**Mitotic interactor and substrate of PLK1 (Misp) in Mus musculus**

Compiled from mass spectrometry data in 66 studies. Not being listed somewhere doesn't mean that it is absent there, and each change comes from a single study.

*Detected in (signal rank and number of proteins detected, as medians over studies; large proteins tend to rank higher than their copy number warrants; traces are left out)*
  colon epithelium (Mus musculus with Citrobacter rodentium): rank 160 of 6300 (1 study)
  intestinal epithelial cells: rank 220 of 7300 (1 study)
  colon epithelial cells: rank 260 of 4700 (5 studies, 170 to 3100)
  small intestine epithelium: rank 270 of 4200 (2 studies, 140 to 410)
  colonic mucus: rank 180 of 1500 (1 study)
  intestine: rank 400 of 7600 (3 studies, 310 to 900)
  cecum: rank 410 of 4200 (1 study)
  colon (Mus musculus with Citrobacter rodentium): rank 470 of 4700 (1 study)
  colon absorptive progenitor cells: rank 310 of 1600 (1 study)
  pancreatic cancer cells: rank 650 of 7100 (1 study)
  colon enterocytes: rank 320 of 1500 (1 study)
  colon crypt stem cells: rank 340 of 1600 (1 study)
  proximal colon: rank 680 of 5900 (1 study)
  intestinal organoids: rank 600 of 4600 (3 studies, 500 to 1400)
  ileum: rank 570 of 3600 (2 studies, 570 to 580)
  distal colon: rank 760 of 6000 (1 study)
  cecal submucosal edema: rank 450 of 2100 (1 study)
  colon secretory progenitor cells: rank 340 of 1100 (1 study)
  intestinal crypts: rank 640 of 3800 (2 studies, 220 to 1100)
  colon tuft cells: rank 320 of 830 (1 study)
  large intestine: rank 970 of 7300 (1 study)
  intestinal juice: rank 230 of 360 (1 study)
  jejunum: rank 1200 of 5400 (3 studies, 480 to 3100)
  small intestine: rank 1300 of 6000 (2 studies, 370 to 2200)
  iKras PDAC cells: rank 1400 of 5100 (1 study)
  colon: rank 1200 of 3400 (11 studies, middle half 1000 to 1400)
  ileum (Mus musculus with Schistosoma mansoni): rank 720 of 1100 (1 study)
  Paneth cells: rank 1700 of 4600 (1 study)
  RIL-175 cells: rank 1100 of 1900 (1 study)
  Paneth cells (Mus musculus with Salmonella enterica): rank 1800 of 4600 (1 study)
  kidney medullary cells: rank 1700 of 4200 (1 study)
  pancreatic cancer organoids: rank 2200 of 5100 (1 study)
  gastric epithelial cells: rank 2300 of 4400 (1 study)
  CGR8 cells: rank 3400 of 6000 (1 study)
  stomach: rank 4200 of 7700 (3 studies, 3100 to 4800)
  kidney: rank 4100 of 6300 (8 studies, middle half 3400 to 4600)
  liver: rank 6300 of 11000 (1 study)
  brain: rank 7200 of 11000 (1 study)

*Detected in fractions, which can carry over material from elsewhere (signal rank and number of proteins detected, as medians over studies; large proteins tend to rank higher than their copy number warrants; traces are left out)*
  iKras PDAC cells, RNA-bound proteins (OOPS interface): rank 450 of 2200 (1 study)
  iKras PDAC cells, OOPS organic phase: rank 710 of 2600 (1 study)
  intestinal organoids, mitochondria: rank 800 of 2700 (1 study)

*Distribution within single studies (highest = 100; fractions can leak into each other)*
  kidney 100, liver 56, brain 39
  small intestine 100, large intestine 51, kidney 9, stomach 7, down to lung 3

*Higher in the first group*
  interferon gamma vs untreated — cultured Kras-driven mouse cancer cells (PMXS vector control line) — 1.5x (n=3)
  sepsis-associated acute kidney injury vs sepsis without kidney injury, both 24 h after LPS — kidney of adult male C57BL/6 mice — 2.2x (n=6)
  hepatocyte Tsc1 knockout vs wild type — livers of adult female mice after 24 h fasting — 1.5x (n=4)
  cerulein-induced acute pancreatitis vs sham — pancreas of mice — 1.9x (n=6)

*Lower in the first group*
  FOXO inhibitor vs none, both with L-carnitine under mTOR inhibitor for 5 days — single pre-implantation mouse embryos — quantified only in 5 d mTORi + carnitine (n=5)
  wild-type C. rodentium-attached cells (6 dpi) vs uninfected — EpCAM+ colonic epithelial cells sorted from distal colon of C57BL/6 mice — 1.4x (n=3)
  CRM12 C. rodentium-attached cells (6 dpi) vs uninfected — EpCAM+ colonic epithelial cells sorted from distal colon of C57BL/6 mice — 1.5x (n=3)
  Beng50 vs untreated, wild-type cells — cultured mouse cells with wild-type ZNG1 — 1.8x (n=4)
  ZNG1 mutant vs wild type, both with Beng50 — cultured mouse cells with mutant ZNG1 vs cultured mouse cells with wild-type ZNG1 — 2.3x (n=4)
  CYLD-deficient vs wild-type, day 3 of reprogramming — mouse embryonic fibroblasts and early iPSC colonies during reprogramming with Yamanaka factors — quantified only in WT day 3 (n=3)
  CYLD-deficient vs wild-type, day 4 of reprogramming — mouse embryonic fibroblasts and early iPSC colonies during reprogramming with Yamanaka factors — 7.9x (n=3)
  day 3 vs day 0 of reprogramming, CYLD-deficient — mouse embryonic fibroblasts and early iPSC colonies during reprogramming with Yamanaka factors — quantified only in KO day 0 (n=3)
  Kras G12D induction (doxycycline 24 h) vs uninduced — RNA-crosslinked protein interface fraction (OOPS) of mouse iKras pancreatic ductal adenocarcinoma cells — 2.1x (n=6)

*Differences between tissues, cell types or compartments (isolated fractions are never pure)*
  FnBPA5-positive vs FnBPA5-negative regions — Salmonella-infected cecal mucosa of adult C57BL/6 mice, laser-capture microdissected, day 3 after infection — 3.9x lower (n=4)
  cTECs vs mTECs — Mus musculus — 1.4x lower (n=3)
  distal vs proximal colon epithelium — Mus musculus — 3.2x lower (n=4)
  kidney vs brain — Mus musculus — 2.5x higher (n=2)
  kidney vs liver, ZT4 — Mus musculus nuclear extract — quantified only in Kidney ZT4 (n=3)
  kidney vs liver, ZT10 — Mus musculus nuclear extract — quantified only in Kidney ZT10 (n=3)
  epithelial cell-enriched fraction vs whole jejunum tissue — Mus musculus — 2.8x higher (n=9)

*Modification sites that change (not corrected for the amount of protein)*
  S364 phosphorylation (Q9D279): etoposide (0.5 µM, 4 h) vs untreated — mouse embryonic stem cells grown in SILAC medium — 3.3x higher (n=2)
  S441 phosphorylation (Q9D279): norepinephrine (30 min) vs untreated — isolated pancreatic islets of mice — 1.6x lower (n=3)